# PE O-16:1_20:1

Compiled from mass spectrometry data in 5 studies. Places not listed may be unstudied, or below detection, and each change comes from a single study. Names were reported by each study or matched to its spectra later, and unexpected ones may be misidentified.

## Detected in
- tongue (Homo sapiens); 1 study
- MIA PaCa-2 cells (Homo sapiens); 1 study
- PANC-1 cells (Homo sapiens); 1 study
- brain (Mesocricetus auratus); 1 study
- lung (Mus musculus); 1 study
- lung (Mus musculus with Mycobacterium tuberculosis); 1 study